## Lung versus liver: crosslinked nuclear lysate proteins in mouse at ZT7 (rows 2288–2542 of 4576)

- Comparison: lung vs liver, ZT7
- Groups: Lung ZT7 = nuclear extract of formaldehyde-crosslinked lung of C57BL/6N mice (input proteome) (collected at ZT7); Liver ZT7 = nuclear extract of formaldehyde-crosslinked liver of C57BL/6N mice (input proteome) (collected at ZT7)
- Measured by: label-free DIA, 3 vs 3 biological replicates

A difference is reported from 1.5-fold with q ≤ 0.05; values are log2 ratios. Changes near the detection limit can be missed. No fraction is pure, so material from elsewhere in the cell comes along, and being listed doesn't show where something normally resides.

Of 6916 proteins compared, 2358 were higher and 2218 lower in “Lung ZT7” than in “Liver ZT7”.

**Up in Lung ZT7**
gene name	protein	log2 fold change	same direction in	q
Tnfaip8	Tumor necrosis factor alpha-induced protein 8	+1.9	3/3	0.005
Cryl1	Lambda-crystallin homolog	+1.9	3/3	1e-05
Slc4a2	Anion exchange protein 2	+1.9	3/3	0.0002
Trp53i11	Tumor protein p53-inducible protein 11	+1.9	3/3	0.0002
Ccl21a	C-C motif chemokine 21a	+1.9	3/3	0.001
Dbn1	Drebrin	+1.9	3/3	0.0002
Mapre2	Microtubule-associated protein RP/EB family member 2	+1.9	3/3	9e-05
Actbl2	Beta-actin-like protein 2	+1.9	3/3	3e-05
Hmgn2	Non-histone chromosomal protein HMG-17	+1.9	3/3	4e-05
Pcmt1	Protein-L-isoaspartate(D-aspartate) O-methyltransferase	+1.9	3/3	0.0003
Ublcp1	Ubiquitin-like domain-containing CTD phosphatase 1	+1.9	3/3	3e-05
Cd38	ADP-ribosyl cyclase/cyclic ADP-ribose hydrolase 1	+1.9	3/3	9e-05
Smdt1	Essential MCU regulator, mitochondrial	+1.9	3/3	0.0003
Ckap4	Cytoskeleton-associated protein 4	+1.9	3/3	0.0006
Pdcd10	Programmed cell death protein 10	+1.9	3/3	0.0002
Mettl7a1	Methyltransferase like 7A1	+1.9	3/3	1e-05
Rap1gds1	Rap1 GTPase-GDP dissociation stimulator 1	+1.9	3/3	0.002
Yipf6	Protein YIPF6	+1.9	3/3	0.0002
Coro2b	Coronin-2B	+1.9	3/3	0.0001
Smc2	Structural maintenance of chromosomes protein 2	+1.9	3/3	0.001
Cr1l	Complement component receptor 1-like protein	+1.9	3/3	5e-05
Inpp5d	Phosphatidylinositol 3,4,5-trisphosphate 5-phosphatase 1	+1.9	3/3	3e-05
Atp6v1b2	V-type proton ATPase subunit B, brain isoform	+1.9	3/3	0.0006
Mdh2	Malate dehydrogenase, mitochondrial	+1.9	3/3	6e-06
Rpe	Ribulose-phosphate 3-epimerase	+1.9	3/3	8e-06
Ces1d	Carboxylesterase 1D	+1.9	3/3	8e-06
Il16	Pro-interleukin-16	+1.9	3/3	7e-05
Ccser2	Serine-rich coiled-coil domain-containing protein 2	+1.9	3/3	0.0001
Ocrl	Inositol polyphosphate 5-phosphatase OCRL	+1.9	3/3	0.0002
Crkl	Crk-like protein	+1.9	3/3	3e-05
Aqp1	Aquaporin-1	+1.9	3/3	7e-06
Slc44a1	Choline transporter-like protein 1	+1.9	3/3	0.0008
Pan3	PAN2-PAN3 deadenylation complex subunit Pan3	+1.9	3/3	0.0004
Gipc1	PDZ domain-containing protein GIPC1	+1.9	3/3	5e-05
Tmem9	Proton-transporting V-type ATPase complex assembly regulator TMEM9	+1.9	2/2	0.02
Vwa5a	von Willebrand factor A domain-containing protein 5A	+1.9	3/3	0.001
Grk6	G protein-coupled receptor kinase 6	+1.9	3/3	0.0008
Dctn3	Dynactin subunit 3	+1.9	3/3	0.0002
Psmb9	Proteasome subunit beta type-9	+1.9	3/3	0.009
Tacc1	Transforming acidic coiled-coil-containing protein 1	+1.9	3/3	0.0001
Tubb5	Tubulin beta-5 chain	+1.9	3/3	2e-05
Lrrc57	Leucine-rich repeat-containing protein 57	+1.9	3/3	0.0001
Ntaq1	Protein N-terminal glutamine amidohydrolase	+1.9	3/3	0.0001
Myo1f	Unconventional myosin-If	+1.8	3/3	0.0001
Sdr39u1	Epimerase family protein SDR39U1	+1.8	3/3	0.0006
Pld1	Phospholipase D1	+1.8	3/3	0.0004
Atp6v0c	V-type proton ATPase 16 kDa proteolipid subunit c	+1.8	3/3	4e-05
Arhgef3	Rho guanine nucleotide exchange factor 3	+1.8	3/3	0.002
Pygm	Glycogen phosphorylase, muscle form	+1.8	3/3	0.007
Swap70	Switch-associated protein 70	+1.8	3/3	1e-05
Lzts3	Leucine zipper putative tumor suppressor 3	+1.8	3/3	0.0002
Galnt1	Polypeptide N-acetylgalactosaminyltransferase 1	+1.8	3/3	0.04
Sec14l3	SEC14-like 3 (S. cerevisiae)	+1.8	3/3	0.005
Golph3l	Golgi phosphoprotein 3-like	+1.8	3/3	0.0002
Calr	Calreticulin	+1.8	3/3	1e-05
C9	Complement component C9	+1.8	3/3	0.0001
Cdk6	Cyclin-dependent kinase 6	+1.8	3/3	0.0006
Septin7	Septin-7	+1.8	3/3	5e-05
Rabep2	Rab GTPase-binding effector protein 2	+1.8	3/3	4e-05
Scarf1	Scavenger receptor class F member 1	+1.8	3/3	0.002
Calu	Calumenin	+1.8	3/3	5e-05
Tspan9	Tetraspanin-9	+1.8	3/3	0.0002
Clip2	CAP-Gly domain-containing linker protein 2	+1.8	3/3	0.007
Pxdn	Peroxidasin homolog	+1.8	3/3	0.0005
Ubqln2	Ubiquilin-2	+1.8	3/3	3e-05
Hdac4	Histone deacetylase 4	+1.8	3/3	0.0003
Lta4h	Leukotriene A-4 hydrolase	+1.8	3/3	2e-05
Slfn5	Schlafen family member 5	+1.8	3/3	0.0002
Tmx3	Protein disulfide-isomerase TMX3	+1.8	3/3	1e-05
Ankrd40	Ankyrin repeat domain-containing protein 40	+1.8	3/3	0.003
Ocln	Occludin	+1.8	3/3	0.0009
Scarb2	Lysosome membrane protein 2	+1.8	3/3	0.004
Ppm1f	Protein phosphatase 1F	+1.8	3/3	8e-05
Plod3	Multifunctional procollagen lysine hydroxylase and glycosyltransferase LH3	+1.8	3/3	9e-05
Plcg2	1-phosphatidylinositol 4,5-bisphosphate phosphodiesterase gamma-2	+1.8	3/3	8e-05
Ift22	Intraflagellar transport protein 22 homolog	+1.8	3/3	0.008
Strn3	Striatin-3	+1.8	3/3	9e-06
Atp6v0a1	V-type proton ATPase 116 kDa subunit a 1	+1.8	3/3	0.0006
Ccny	Cyclin-Y	+1.8	3/3	0.001
Yap1	Transcriptional coactivator YAP1	+1.8	3/3	0.0002
Actr10	Actin-related protein 10	+1.8	3/3	4e-05
Serpina1d	Alpha-1-antitrypsin 1-4	+1.8	3/3	3e-05
Mtpn	Myotrophin	+1.8	3/3	4e-05
Arhgef7	Rho guanine nucleotide exchange factor 7	+1.8	3/3	6e-05
Gdi2	Rab GDP dissociation inhibitor beta	+1.8	3/3	0.0005
Evl	Ena/VASP-like protein	+1.8	3/3	2e-05
Map2	Microtubule-associated protein 2	+1.8	3/3	0.0007
Stxbp5	Syntaxin-binding protein 5	+1.8	3/3	0.01
Bcap29	B-cell receptor-associated protein 29	+1.8	3/3	0.003
Selenof	Selenoprotein F	+1.8	3/3	9e-05
Hp	Haptoglobin	+1.8	3/3	4e-05
Fn3krp	Ketosamine-3-kinase	+1.8	3/3	3e-05
Gas2l1	GAS2-like protein 1	+1.8	3/3	0.0005
C5	Complement C5	+1.8	3/3	2e-05
Atp6v1g1	V-type proton ATPase subunit G 1	+1.8	3/3	9e-05
Fyn	Tyrosine-protein kinase Fyn	+1.8	3/3	0.0009
Slc9a6	Sodium/hydrogen exchanger 6	+1.8	3/3	0.0004
Tmod3	Tropomodulin-3	+1.8	3/3	8e-05
Ppp1r9b	Neurabin-2	+1.8	3/3	7e-05
Ogfr	Opioid growth factor receptor	+1.8	3/3	7e-05
Cpd	Carboxypeptidase D	+1.8	3/3	0.002
Stxbp6	Syntaxin-binding protein 6	+1.8	3/3	0.0002
Stk25	Serine/threonine-protein kinase 25	+1.7	3/3	3e-05
Macroh2a2	Core histone macro-H2A.2	+1.7	3/3	3e-05
She	SH2 domain-containing adapter protein E	+1.7	3/3	4e-05
Wnk1	Serine/threonine-protein kinase WNK1	+1.7	3/3	3e-05
Fgg	Fibrinogen gamma chain	+1.7	3/3	2e-05
Tpm3	Tropomyosin alpha-3 chain	+1.7	3/3	0.0001
Chmp6	Charged multivesicular body protein 6	+1.7	3/3	0.0008
Ikzf3	Zinc finger protein Aiolos	+1.7	3/3	0.005
Nos3	Nitric oxide synthase 3	+1.7	3/3	0.0004
Ighm	Immunoglobulin heavy constant mu	+1.7	3/3	0.0007
Pitpnm2	Membrane-associated phosphatidylinositol transfer protein 2	+1.7	3/3	5e-05
Tbc1d23	TBC1 domain family member 23	+1.7	3/3	0.01
Cab39	Calcium-binding protein 39	+1.7	3/3	6e-05
Actr1a	Alpha-centractin	+1.7	3/3	0.0001
Dnajc10	DnaJ homolog subfamily C member 10	+1.7	3/3	0.002
Slc27a1	Long-chain fatty acid transport protein 1	+1.7	3/3	0.001
Ppp1r12a	Protein phosphatase 1 regulatory subunit 12A	+1.7	3/3	1e-05
Kank2	KN motif and ankyrin repeat domain-containing protein 2	+1.7	3/3	3e-05
Ptpn12	Tyrosine-protein phosphatase non-receptor type 12	+1.7	3/3	0.0001
Mcur1	Mitochondrial calcium uniporter regulator 1	+1.7	3/3	0.001
Mvp	Major vault protein	+1.7	3/3	0.0002
Apeh	Acylamino-acid-releasing enzyme	+1.7	3/3	3e-05
Gimap8	GTPase IMAP family member 8	+1.7	3/3	3e-05
Nhlrc2	NHL repeat-containing protein 2	+1.7	3/3	1e-05
Chmp4b	Charged multivesicular body protein 4b	+1.7	3/3	1e-05
Mpp1	55 kDa erythrocyte membrane protein	+1.7	3/3	0.0002

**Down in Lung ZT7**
gene	description	log2 fold change	same direction in	q
Ylpm1	YLP motif-containing protein 1	-1.5	3/3	0.003
H2az1/H2az2	Histone H2A.Z	-1.5	3/3	0.002
Sigmar1	Sigma non-opioid intracellular receptor 1	-1.5	3/3	0.002
Tfb2m	Dimethyladenosine transferase 2, mitochondrial	-1.5	3/3	0.001
Arhgef10l	Rho guanine nucleotide exchange factor 10-like protein	-1.5	3/3	9e-05
Matr3	Matrin-3	-1.5	3/3	5e-05
Srp9	Signal recognition particle 9 kDa protein	-1.5	3/3	0.003
Itprid2	Protein ITPRID2	-1.5	3/3	0.0002
Zkscan3	Zinc finger protein with KRAB and SCAN domains 3	-1.5	3/3	0.01
Plrg1	Pleiotropic regulator 1	-1.5	3/3	0.0009
Ubr3	E3 ubiquitin-protein ligase UBR3	-1.5	3/3	0.0003
Esf1	ESF1 homolog	-1.5	3/3	0.02
Nsrp1	Nuclear speckle splicing regulatory protein 1	-1.5	3/3	0.003
Cwc22	Pre-mRNA-splicing factor CWC22 homolog	-1.5	3/3	0.0009
Polr1f	DNA-directed RNA polymerase I subunit RPA43	-1.5	2/2	0.03
Ttpa	Alpha-tocopherol transfer protein	-1.5	2/2	0.007
Mrps5	Small ribosomal subunit protein uS5m	-1.5	3/3	0.001
Sart1	U4/U6.U5 tri-snRNP-associated protein 1	-1.5	3/3	0.002
Rpp25l	Ribonuclease P protein subunit p25-like protein	-1.5	3/3	0.003
Tssc4	U5 small nuclear ribonucleoprotein TSSC4	-1.5	3/3	0.002
Dnajc21	DnaJ homolog subfamily C member 21	-1.5	2/2	0.002
Riox2	Ribosomal oxygenase 2	-1.5	3/3	0.004
Lman1	Protein ERGIC-53	-1.5	3/3	0.0007
Nsdhl	Sterol-4-alpha-carboxylate 3-dehydrogenase, decarboxylating	-1.5	3/3	0.001
Ftl1	Ferritin light chain 1	-1.5	3/3	0.0008
Rtf2	Replication termination factor 2	-1.5	3/3	0.0008
Rps27	Small ribosomal subunit protein eS27	-1.5	3/3	0.0002
Snrpd2	Small nuclear ribonucleoprotein Sm D2	-1.5	3/3	0.001
Dhx36	ATP-dependent DNA/RNA helicase DHX36	-1.5	3/3	5e-05
Srp68	Signal recognition particle subunit SRP68	-1.5	3/3	9e-05
Mrps2	Small ribosomal subunit protein uS2m	-1.5	3/3	0.0003
Eif2a	Eukaryotic translation initiation factor 2A	-1.5	3/3	7e-05
Hdhd3	Haloacid dehalogenase-like hydrolase domain-containing protein 3	-1.5	3/3	0.005
Ints2	Integrator complex subunit 2	-1.5	3/3	0.0009
Rps12	Small ribosomal subunit protein eS12	-1.5	3/3	5e-05
Imp4	U3 small nucleolar ribonucleoprotein protein IMP4	-1.5	3/3	0.05
Tpr	Nucleoprotein TPR	-1.5	3/3	0.0004
Usp40	Ubiquitin carboxyl-terminal hydrolase 40	-1.5	3/3	0.0001
Top1	DNA topoisomerase 1	-1.5	3/3	5e-05
Atp6v0a4	V-type proton ATPase 116 kDa subunit a 4	-1.5	3/3	0.0003
Snrnp40	U5 small nuclear ribonucleoprotein 40 kDa protein	-1.5	3/3	0.0007
Mtif2	Translation initiation factor IF-2, mitochondrial	-1.5	3/3	4e-05
Nxf1	Nuclear RNA export factor 1	-1.5	3/3	0.0003
Ptbp2	Polypyrimidine tract-binding protein 2	-1.5	3/3	0.0002
Cdk5rap3	CDK5 regulatory subunit-associated protein 3	-1.5	3/3	8e-05
Sf3b2	Splicing factor 3B subunit 2	-1.5	3/3	0.001
Cdk7	Cyclin-dependent kinase 7	-1.5	3/3	0.0009
Ccnt1	Cyclin-T1	-1.5	3/3	0.0006
Timm8a1	Mitochondrial import inner membrane translocase subunit Tim8 A	-1.5	3/3	5e-05
Galnt11	Polypeptide N-acetylgalactosaminyltransferase 11	-1.5	2/2	0.02
Ints6	Integrator complex subunit 6	-1.5	3/3	0.0002
Nubpl	Iron-sulfur cluster transfer protein NUBPL	-1.5	3/3	7e-05
Mtdh	Protein LYRIC	-1.5	3/3	0.0004
Nup155	Nuclear pore complex protein Nup155	-1.5	3/3	5e-05
Prpf6	Pre-mRNA-processing factor 6	-1.5	3/3	5e-05
Fyttd1	UAP56-interacting factor	-1.4	2/2	0.005
Coa7	Cytochrome c oxidase assembly factor 7	-1.4	3/3	0.0002
Acaca	Acetyl-CoA carboxylase 1	-1.4	3/3	0.0001
Pabpc1	Polyadenylate-binding protein 1	-1.4	3/3	0.0002
Memo1	Protein MEMO1	-1.4	3/3	0.0001
Trpc4	Short transient receptor potential channel 4	-1.4	3/3	0.006
Tfam	Transcription factor A, mitochondrial	-1.4	3/3	0.0001
Ei24	Etoposide-induced protein 2.4	-1.4	3/3	4e-05
Hadhb	Trifunctional enzyme subunit beta, mitochondrial	-1.4	3/3	2e-05
Cherp	Calcium homeostasis endoplasmic reticulum protein	-1.4	3/3	0.003
Rplp0	Large ribosomal subunit protein uL10	-1.4	3/3	5e-05
Ddrgk1	DDRGK domain-containing protein 1	-1.4	3/3	0.0002
Sirt5	NAD-dependent protein deacylase sirtuin-5, mitochondrial	-1.4	3/3	0.0001
Gphn	Gephyrin	-1.4	3/3	0.0006
Pnn	Pinin	-1.4	3/3	0.0004
Rps6kb2	Ribosomal protein S6 kinase beta-2	-1.4	3/3	0.0007
Slc33a1	Acetyl-coenzyme A transporter 1	-1.4	3/3	0.008
Poldip3	Polymerase delta-interacting protein 3	-1.4	3/3	0.0009
Sod1	Superoxide dismutase [Cu-Zn]	-1.4	3/3	0.001
Myh3	Myosin-3	-1.4	3/3	0.007
Amy2a5	Pancreatic alpha-amylase 2a5	-1.4	3/3	0.03
Smc6	Structural maintenance of chromosomes protein 6	-1.4	2/2	0.02
Heatr3	HEAT repeat-containing protein 3	-1.4	3/3	0.001
Focad	Focadhesin	-1.4	3/3	0.001
Mcat	Malonyl-CoA-acyl carrier protein transacylase, mitochondrial	-1.4	3/3	5e-05
Nup205	Isoform of B9EJ54, Nucleoporin 205	-1.4	3/3	0.0002
Sdad1	Protein SDA1 homolog	-1.4	2/2	0.02
Srrm1	Serine/arginine repetitive matrix protein 1	-1.4	3/3	0.0001
Xrcc6	X-ray repair cross-complementing protein 6	-1.4	3/3	0.0002
Zc3h13	Zinc finger CCCH domain-containing protein 13	-1.4	3/3	0.0003
Mrpl39	Large ribosomal subunit protein mL39	-1.4	3/3	0.0001
Erc1	ELKS/Rab6-interacting/CAST family member 1	-1.4	3/3	0.0004
Mrps7	Small ribosomal subunit protein uS7m	-1.4	3/3	9e-05
Rbm19	Probable RNA-binding protein 19	-1.4	2/2	0.02
Srp19	Isoform of Q9D7A6, Signal recognition particle 19 kDa protein	-1.4	3/3	0.001
Cwc15	Spliceosome-associated protein CWC15 homolog	-1.4	3/3	0.0008
Q80WR5	UPF0688 protein C1orf174 homolog	-1.4	3/3	0.003
Thoc7	THO complex subunit 7 homolog	-1.4	3/3	0.0002
Ints5	Integrator complex subunit 5	-1.4	3/3	0.0001
Mrps28	Small ribosomal subunit protein bS1m	-1.4	3/3	5e-05
Ethe1	Persulfide dioxygenase ETHE1, mitochondrial	-1.4	3/3	0.0001
Zc3h18	Zinc finger CCCH domain-containing protein 18	-1.4	3/3	7e-05
Kti12	Protein KTI12 homolog	-1.4	2/2	0.003
Pex14	Peroxisomal membrane protein PEX14	-1.4	3/3	0.0001
Txlng	Gamma-taxilin	-1.4	3/3	0.0002
Snrpb	Small nuclear ribonucleoprotein-associated protein B	-1.4	3/3	0.01
Creg1	Protein CREG1	-1.4	3/3	9e-05
Mrps35	Small ribosomal subunit protein mS35	-1.4	3/3	0.004
Paf1	RNA polymerase II-associated factor 1 homolog	-1.4	3/3	0.0002
Atxn2	Ataxin-2	-1.4	3/3	0.0001
Son	Protein SON	-1.4	3/3	0.001
Clock	Circadian locomoter output cycles protein kaput	-1.4	2/2	0.006
Snrpg	Small nuclear ribonucleoprotein G	-1.4	3/3	0.003
Coq7	NADPH-dependent 3-demethoxyubiquinone 3-hydroxylase, mitochondrial	-1.4	3/3	0.004
Mrps16	Small ribosomal subunit protein bS16m	-1.4	3/3	0.0002
Fpgs	Folylpolyglutamate synthase, mitochondrial	-1.4	3/3	0.0005
Gatm	Glycine amidinotransferase, mitochondrial	-1.4	3/3	0.0005
Cdc5l	Cell division cycle 5-like protein	-1.4	3/3	0.0005
Thoc1	THO complex subunit 1	-1.4	3/3	0.0001
Rpain	RPA-interacting protein	-1.4	3/3	0.004
Wdr55	WD repeat-containing protein 55	-1.4	3/3	0.0008
Hnrnpa2b1	Heterogeneous nuclear ribonucleoproteins A2/B1	-1.4	3/3	0.0002
Suclg2	Succinate--CoA ligase [GDP-forming] subunit beta, mitochondrial	-1.4	3/3	0.0001
Mmgt1	ER membrane protein complex subunit 5	-1.4	3/3	0.0004
Psd3	PH and SEC7 domain-containing protein 3	-1.4	3/3	0.0009
Eif5b	Eukaryotic translation initiation factor 5B	-1.4	3/3	0.0002
Kdelr2	ER lumen protein-retaining receptor 2	-1.4	3/3	0.02
Ppil2	RING-type E3 ubiquitin-protein ligase PPIL2	-1.4	3/3	9e-05
Pdp2	[Pyruvate dehydrogenase [acetyl-transferring]]-phosphatase 2, mitochondrial	-1.4	3/3	0.0006
Nup93	Nuclear pore complex protein Nup93	-1.4	3/3	6e-05
Nfxl1	Nuclear transcription factor, X-box binding-like 1	-1.4	3/3	0.0004
Ythdc1	YTH domain-containing protein 1	-1.4	3/3	0.0005